Title: Cntnap3 (Contactin associated protein-like 3) in Mus musculus [E9PY62]

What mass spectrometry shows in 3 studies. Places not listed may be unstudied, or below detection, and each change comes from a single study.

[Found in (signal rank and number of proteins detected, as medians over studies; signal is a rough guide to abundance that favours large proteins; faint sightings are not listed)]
- cerebral cortex | no. 4800 of 8600 (1 study)
- cortical neurons | no. 6000 of 8600 (1 study)
- primary neurons | no. 6400 of 9200 (1 study)